MSMEG_3021 (AAA ATPase, central region) in Mycolicibacterium smegmatis

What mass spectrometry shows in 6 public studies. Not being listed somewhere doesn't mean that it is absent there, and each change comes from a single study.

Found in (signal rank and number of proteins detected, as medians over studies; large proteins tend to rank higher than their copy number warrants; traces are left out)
* cultured cells [#1400 of 3200 (6 studies, 440 to 1700)]

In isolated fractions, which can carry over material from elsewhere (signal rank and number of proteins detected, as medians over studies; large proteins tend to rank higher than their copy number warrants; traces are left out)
* cultured cells, ribosomes [#620 of 3100 (1 study)]

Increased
* zinc-limited vs zinc-replete medium — Mycolicibacterium smegmatis mc2155 wild-type cultures — quantified only in WT zinc-limited (n=3)